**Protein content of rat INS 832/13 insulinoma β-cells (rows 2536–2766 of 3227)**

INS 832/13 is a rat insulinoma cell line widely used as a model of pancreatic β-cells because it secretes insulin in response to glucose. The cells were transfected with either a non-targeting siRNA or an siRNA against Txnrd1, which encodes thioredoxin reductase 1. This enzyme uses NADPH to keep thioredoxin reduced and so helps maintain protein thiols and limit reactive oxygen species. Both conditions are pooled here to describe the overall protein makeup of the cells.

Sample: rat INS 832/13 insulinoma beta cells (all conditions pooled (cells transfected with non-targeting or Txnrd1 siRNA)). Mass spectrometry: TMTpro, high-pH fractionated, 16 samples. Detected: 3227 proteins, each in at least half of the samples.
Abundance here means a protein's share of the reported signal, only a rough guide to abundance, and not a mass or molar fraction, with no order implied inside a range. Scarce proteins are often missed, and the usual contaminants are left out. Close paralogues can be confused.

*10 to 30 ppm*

| Symbol | Accession | Protein name |
| --- | --- | --- |
| A0JPQ7 | A0JPQ7 | Uncharacterized protein C19orf47 homolog |
| Abcb8 | Q5RKI8 | Mitochondrial potassium channel ATP-binding subunit |
| Akap7 | Q6JP77 | A-kinase anchor protein 7 isoforms delta and gamma |
| Akt3 | Q63484 | RAC-gamma serine/threonine-protein kinase |
| Amz2 | Q400C7 | Archaemetzincin-2 |
| Ankzf1 | Q66H85 | tRNA endonuclease ANKZF1 |
| Apba1 | O35430 | Amyloid-beta A4 precursor protein-binding family A member 1 |
| Arhgef11 | Q9ES67 | Rho guanine nucleotide exchange factor 11 |
| Arl2bp | Q4V8C5 | ADP-ribosylation factor-like protein 2-binding protein |
| Aurka | P59241 | Aurora kinase A |
| Bles03 | Q566Q8 | UPF0696 protein C11orf68 homolog |
| Cadm1 | Q6AYP5 | Cell adhesion molecule 1 |
| Cadm3 | Q1WIM3 | Cell adhesion molecule 3 |
| Camk2g | P11730 | Calcium/calmodulin-dependent protein kinase type II subunit gamma |
| Cant1 | Q8K4Y7 | Soluble calcium-activated nucleotidase 1 |
| Casp2 | P55215 | Caspase-2 |
| Cdc123 | Q62834 | Translation initiation factor eIF2 assembly protein |
| Clcn5 | P51796 | H(+)/Cl(-) exchange transporter 5 |
| Cnot6 | Q6AXU9 | CCR4-NOT transcription complex subunit 6 |
| Commd3 | Q6P9U3 | COMM domain-containing protein 3 |
| Coq3 | Q63159 | Ubiquinone biosynthesis O-methyltransferase, mitochondrial |
| Coq6 | Q68FU7 | Ubiquinone biosynthesis monooxygenase COQ6, mitochondrial |
| Crbn | Q56AP7 | Protein cereblon |
| Dab2ip | Q6P730 | Disabled homolog 2-interacting protein |
| Daglb | P0C1S9 | Diacylglycerol lipase-beta |
| Degs1 | Q5XIF5 | Sphingolipid delta(4)-desaturase DES1 |
| Eif2d | Q5PPG7 | Eukaryotic translation initiation factor 2D |
| Fam32a | B2RYG1 | Protein FAM32A |
| Fbxo6 | Q923V4 | F-box only protein 6 |
| Filip1 | Q8K4T4 | Filamin-A-interacting protein 1 |
| Fsip1 | Q66H16 | Fibrous sheath-interacting protein 1 |
| Galnt10 | Q925R7 | Polypeptide N-acetylgalactosaminyltransferase 10 |
| Gas7 | O55148 | Growth arrest-specific protein 7 |
| Gde1 | Q9JL55 | Glycerophosphodiester phosphodiesterase 1 |
| Gfm2 | Q5BJP6 | Ribosome-releasing factor 2, mitochondrial |
| Gprasp1 | Q920R4 | G-protein coupled receptor-associated sorting protein 1 |
| Gtf2a1 | O08949 | Transcription initiation factor IIA subunit 1 |
| Gxylt1 | Q6GX83 | Glucoside xylosyltransferase 1 |
| Gzf1 | D3ZUU2 | GDNF-inducible zinc finger protein 1 |
| Haus8 | Q5BK57 | HAUS augmin-like complex subunit 8 |
| Hcfc2 | Q5RKG2 | Host cell factor 2 |
| Insr | P15127 | Insulin receptor |
| Ints11 | Q3MHC2 | Integrator complex subunit 11 |
| Isl1 | P61374 | Insulin gene enhancer protein ISL-1 |
| Jagn1 | Q4KM64 | Protein jagunal homolog 1 |
| Jakmip1 | Q3SWS9 | Janus kinase and microtubule-interacting protein 1 |
| Katnal1 | Q5XIK7 | Katanin p60 ATPase-containing subunit A-like 1 |
| Kif1b | O88658 | Kinesin-like protein KIF1B |
| Klhl7 | Q5XHZ6 | Kelch-like protein 7 |
| Kyat1 | Q08415 | Kynurenine--oxoglutarate transaminase 1 |
| Micall2 | D3ZEN0 | MICAL-like protein 2 |
| Mpi | Q68FX1 | Mannose-6-phosphate isomerase |
| Mrpl14 | Q7M0E7 | Large ribosomal subunit protein uL14m |
| Mrps10 | Q7TQ82 | Small ribosomal subunit protein uS10m |
| Mtfr1 | G3V9A7 | Mitochondrial fission regulator 1 |
| Mvb12a | Q6P777 | Multivesicular body subunit 12A |
| Nagk | P81799 | N-acetyl-D-glucosamine kinase |
| Ncoa2 | Q9WUI9 | Nuclear receptor coactivator 2 |
| Nradd | Q8K5A9 | Death domain-containing membrane protein NRADD |
| Nras | Q04970 | GTPase NRas |
| Nrcam | P97686 | Neuronal cell adhesion molecule |
| P0CD96 | P0CD96 | Overexpressed in colon carcinoma 1 protein homolog |
| P33monox | Q5U2R6 | Putative monooxygenase p33MONOX |
| Pan2 | Q6IE70 | PAN2-PAN3 deadenylation complex catalytic subunit Pan2 |
| Pawr | Q62627 | PRKC apoptosis WT1 regulator protein |
| Pctp | P53809 | Phosphatidylcholine transfer protein |
| Pdcd4 | Q9JID1 | Programmed cell death protein 4 |
| Pde4c | P14644 | 3',5'-cyclic-AMP phosphodiesterase 4C |
| Pdlim5 | Q62920 | PDZ and LIM domain protein 5 |
| Pex5 | Q2M2R8 | Peroxisomal targeting signal 1 receptor |
| Plcb3 | Q99JE6 | 1-phosphatidylinositol 4,5-bisphosphate phosphodiesterase beta-3 |
| Psmf1 | Q5XIU5 | Proteasome inhibitor PI31 subunit |
| Q6AXM9 | Q6AXM9 | RNA ligase 1 |
| Qrsl1 | Q5FWT5 | Glutamyl-tRNA(Gln) amidotransferase subunit A, mitochondrial |
| Ralbp1 | Q62796 | RalA-binding protein 1 |
| Rcor2 | Q5FWT8 | REST corepressor 2 |
| Rnaseh2b | Q5XI96 | Ribonuclease H2 subunit B |
| Rtf2 | Q3T1J8 | Replication termination factor 2 |
| Sgk3 | Q8R4V0 | Serine/threonine-protein kinase Sgk3 |
| Slc39a7 | Q6MGB4 | Zinc transporter SLC39A7 |
| Slc6a17 | P31662 | Sodium-dependent neutral amino acid transporter SLC6A17 |
| Smg9 | Q5PQS6 | Nonsense-mediated mRNA decay factor SMG9 |
| Spats2l | Q5U2T3 | SPATS2-like protein |
| Spin1 | Q4V8J7 | Spindlin-1 |
| Spryd4 | Q4FZT8 | SPRY domain-containing protein 4 |
| Ssu72 | Q4KLK9 | RNA polymerase II subunit A C-terminal domain phosphatase SSU72 |
| Stam2 | Q5XHY7 | Signal transducing adapter molecule 2 |
| Sult1d1 | G3V9R3 | Sulfotransferase 1 family member D1 |
| Taf11 | Q5U1X0 | Transcription initiation factor TFIID subunit 11 |
| Tmem165 | Q4V899 | Putative divalent cation/proton antiporter TMEM165 |
| Tor2a | P0C7W2 | Prosalusin |
| Traf6 | B5DF45 | TNF receptor-associated factor 6 |
| Trappc2b | D3ZVF4 | Trafficking protein particle complex subunit 2B |
| Ubac1 | Q5XIR9 | Ubiquitin-associated domain-containing protein 1 |
| Usp48 | Q76LT8 | Ubiquitin carboxyl-terminal hydrolase 48 |
| Uxt | Q63ZY7 | Protein UXT |
| Vhl | Q64259 | von Hippel-Lindau disease tumor suppressor |
| Wdr70 | Q5EB92 | WD repeat-containing protein 70 |
| Xiap | Q9R0I6 | E3 ubiquitin-protein ligase XIAP |
| Xkr7 | Q5GH56 | XK-related protein 7 |
| Yif1b | Q6PEC3 | Protein YIF1B |
| Yrdc | Q499R4 | Threonylcarbamoyl-AMP synthase |
| Zbtb7a | Q9QZ48 | Zinc finger and BTB domain-containing protein 7A |

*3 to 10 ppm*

| Symbol | Accession | Name |
| --- | --- | --- |
| Abcb6 | O70595 | ATP-binding cassette sub-family B member 6 |
| Abcc4 | F1M3J4 | ATP-binding cassette subfamily C member 4 |
| Acox3 | Q63448 | Peroxisomal acyl-coenzyme A oxidase 3 |
| Akap11 | Q62924 | A-kinase anchor protein 11 |
| Arrb2 | P29067 | Beta-arrestin-2 |
| Atg101 | Q6AY69 | Autophagy-related protein 101 |
| Bcl2l11 | O88498 | Bcl-2-like protein 11 |
| Bloc1s5 | B2GV52 | Biogenesis of lysosome-related organelles complex 1 subunit 5 |
| Cacna1a | P54282 | Voltage-dependent P/Q-type calcium channel subunit alpha-1A |
| Cacnb3 | P54287 | Voltage-dependent L-type calcium channel subunit beta-3 |
| Camk4 | P13234 | Calcium/calmodulin-dependent protein kinase type IV |
| Ccdc174 | Q5PQS7 | Coiled-coil domain-containing protein 174 |
| Ccnl1 | Q9R1Q2 | Cyclin-L1 |
| Cd151 | Q9QZA6 | CD151 antigen |
| Cd200 | P04218 | OX-2 membrane glycoprotein |
| Cdk5rap1 | Q9JLH6 | Mitochondrial tRNA methylthiotransferase CDK5RAP1 |
| Cdk9 | Q641Z4 | Cyclin-dependent kinase 9 |
| Cep41 | Q4KM37 | Centrosomal protein of 41 kDa |
| Clasrp | Q5HZB6 | CLK4-associating serine/arginine rich protein |
| Clcn7 | P51799 | H(+)/Cl(-) exchange transporter 7 |
| Coq8b | Q6AY19 | Atypical kinase COQ8B, mitochondrial |
| Cpa2 | P19222 | Carboxypeptidase A2 |
| Crtc2 | Q3LRZ1 | CREB-regulated transcription coactivator 2 |
| Ctdspl2 | Q5XIK8 | CTD small phosphatase-like protein 2 |
| Cyld | Q66H62 | Ubiquitin carboxyl-terminal hydrolase CYLD |
| Dctpp1 | Q91VC0 | dCTP pyrophosphatase 1 |
| Desi2 | Q5XIT6 | Deubiquitinase DESI2 |
| Dnajc5 | P60905 | DnaJ homolog subfamily C member 5 |
| Dnm3 | Q08877 | Dynamin-3 |
| Drap1 | A0JPP1 | Dr1-associated corepressor |
| Dusp12 | Q9JIM4 | Dual specificity protein phosphatase 12 |
| Ebag9 | Q5PQP2 | Receptor-binding cancer antigen expressed on SiSo cells |
| Elp5 | Q6IUP3 | Elongator complex protein 5 |
| Eml1 | Q4V8C3 | Echinoderm microtubule-associated protein-like 1 |
| Entpd5 | Q6P6S9 | Ectonucleoside triphosphate diphosphohydrolase 5 |
| Epb41l1 | Q9WTP0 | Band 4.1-like protein 1 |
| Fam118b | Q4QQT2 | Protein FAM118B |
| Fam133b | Q505I5 | Protein FAM133B |
| Flcn | Q76JQ2 | Folliculin |
| Fmc1 | Q4G012 | Protein FMC1 homolog |
| Fntb | Q02293 | Protein farnesyltransferase subunit beta |
| Fyttd1 | Q7TQ84 | UAP56-interacting factor |
| Git2 | Q66H91 | ARF GTPase-activating protein GIT2 |
| Gle1 | Q4KLN4 | mRNA export factor GLE1 |
| Gramd1a | Q3KR56 | Protein Aster-A |
| Gramd2b | Q5FVG8 | GRAM domain-containing protein 2B |
| Homer3 | Q9Z2X5 | Homer protein homolog 3 |
| Hpca | P84076 | Neuron-specific calcium-binding protein hippocalcin |
| Ifrd1 | P20695 | Interferon-related developmental regulator 1 |
| Ipo13 | Q9JM04 | Importin-13 |
| Kansl3 | Q3KR73 | KAT8 regulatory NSL complex subunit 3 |
| Kdm3a | Q63679 | Lysine-specific demethylase 3A |
| Lrrfip1 | Q66HF9 | Leucine-rich repeat flightless-interacting protein 1 |
| Lztfl1 | Q562C6 | Leucine zipper transcription factor-like protein 1 |
| Macrod1 | Q8K4G6 | ADP-ribose glycohydrolase MACROD1 |
| Mark1 | O08678 | Serine/threonine-protein kinase MARK1 |
| Mfge8 | P70490 | Lactadherin |
| Mgmt | P24528 | Methylated-DNA--protein-cysteine methyltransferase |
| Mindy1 | Q5BJQ2 | Ubiquitin carboxyl-terminal hydrolase MINDY-1 |
| Mlycd | Q920F5 | Malonyl-CoA decarboxylase, mitochondrial |
| Mmgt1 | B5DF51 | ER membrane protein complex subunit 5 |
| Myd88 | Q6Y1S1 | Myeloid differentiation primary response protein MyD88 |
| Napb | P85969 | Beta-soluble NSF attachment protein |
| Nat2 | P50298 | Arylamine N-acetyltransferase 2 |
| Ndfip1 | Q5U2S1 | NEDD4 family-interacting protein 1 |
| Neo1 | P97603 | Neogenin |
| Nr2c1 | Q8VIJ4 | Nuclear receptor subfamily 2 group C member 1 |
| Nrp1 | Q9QWJ9 | Neuropilin-1 |
| Nsmce1 | Q499U6 | Non-structural maintenance of chromosomes element 1 homolog |
| Nufip1 | Q641W3 | FMR1-interacting protein NUFIP1 |
| Optn | Q8R5M4 | Optineurin |
| Orc4 | Q6P9Z8 | Origin recognition complex subunit 4 |
| Otud5 | Q2YDU3 | OTU domain-containing protein 5 |
| P2rx4 | P51577 | P2X purinoceptor 4 |
| Paip2 | Q6AXZ0 | Polyadenylate-binding protein-interacting protein 2 |
| Pccb | P07633 | Propionyl-CoA carboxylase beta chain, mitochondrial |
| Pdk2 | Q64536 | [Pyruvate dehydrogenase (acetyl-transferring)] kinase isozyme 2, mitochondrial |
| Pdp1 | O88483 | [Pyruvate dehydrogenase [acetyl-transferring]]-phosphatase 1, mitochondrial |
| Pex13 | D4A2Y9 | Peroxisomal membrane protein PEX13 |
| Pih1d1 | Q4V7F5 | PIH1 domain-containing protein 1 |
| Pip4p2 | Q4V888 | Type 2 phosphatidylinositol 4,5-bisphosphate 4-phosphatase |
| Pla2g6 | P97570 | 85/88 kDa calcium-independent phospholipase A2 |
| Plxna3 | D3ZPX4 | Plexin-A3 |
| Poglut1 | G3V9D0 | Protein O-glucosyltransferase 1 |
| Pomgnt2 | Q5NDF0 | Protein O-linked-mannose beta-1,4-N-acetylglucosaminyltransferase 2 |
| Ppp2r5b | Q80W83 | Serine/threonine-protein phosphatase 2A 56 kDa regulatory subunit beta isoform |
| Ppp4r1 | Q8VI02 | Serine/threonine-protein phosphatase 4 regulatory subunit 1 |
| Pyroxd1 | Q68FS6 | Pyridine nucleotide-disulfide oxidoreductase domain-containing protein 1 |
| Q5RJT0 | Q5RJT0 | Ashwin |
| Q66H24 | Q66H24 | Uncharacterized protein C9orf40 homolog |
| Rbck1 | Q62921 | RanBP-type and C3HC4-type zinc finger-containing protein 1 |
| Rbfox2 | A1A5R1 | RNA binding protein fox-1 homolog 2 |
| Rbl1 | D3ZS28 | Retinoblastoma-like protein 1 |
| Retreg2 | Q3MHU5 | Reticulophagy regulator 2 |
| Rgs7 | P49803 | Regulator of G-protein signaling 7 |
| Rnf167 | Q5XIL0 | E3 ubiquitin-protein ligase RNF167 |
| Rpf1 | Q5RJS9 | Ribosome production factor 1 |
| Rpp40 | Q5BK64 | Ribonuclease P protein subunit p40 |
| Rusf1 | Q499P8 | RUS family member 1 |
| Scamp5 | Q9JKE3 | Secretory carrier-associated membrane protein 5 |
| Septin10 | Q5PQK1 | Septin-10 |
| Sh3gl2 | O35179 | Endophilin-A1 |
| Sharpin | Q9EQL9 | Sharpin |
| Sike1 | Q5FWT9 | Suppressor of IKBKE 1 |
| Slc12a4 | Q63632 | Solute carrier family 12 member 4 |
| Smn1 | O35876 | Survival motor neuron protein |
| Snip1 | Q5M9G6 | Smad nuclear interacting protein 1 |
| Sp110 | Q3KRF1 | Sp110 nuclear body protein |
| Spdl1 | Q3KR99 | Protein Spindly |
| Srr | Q76EQ0 | Serine racemase |
| Stx3 | Q08849 | Syntaxin-3 |
| Surf1 | Q9QXU2 | Surfeit locus protein 1 |
| Taco1 | B2RYT9 | Translational activator of cytochrome c oxidase 1 |
| Tagln3 | P37805 | Transgelin-3 |
| Tecpr1 | Q3ZBA0 | Tectonin beta-propeller repeat-containing protein 1 |
| Tep1 | O08653 | Telomerase protein component 1 |
| Timm10 | P62074 | Mitochondrial import inner membrane translocase subunit Tim10 |
| Timm22 | Q9JKW1 | Mitochondrial import inner membrane translocase subunit Tim22 |
| Tmem106b | Q6AYA5 | Transmembrane protein 106B |
| Tmem230 | Q5BJP5 | Transmembrane protein 230 |
| Tpcn1 | Q9WTN5 | Two pore calcium channel protein 1 |
| Tpm1 | P04692 | Tropomyosin alpha-1 chain |
| Trub2 | Q5XFW2 | Pseudouridylate synthase TRUB2, mitochondrial |
| Ube2b | P63149 | Ubiquitin-conjugating enzyme E2 B |
| Uimc1 | Q5PQK4 | BRCA1-A complex subunit RAP80 |
| Usf2 | Q63665 | Upstream stimulatory factor 2 |
| Vmp1 | Q91ZQ0 | Vacuole membrane protein 1 |
| Yars2 | Q5I0L3 | Tyrosine--tRNA ligase, mitochondrial |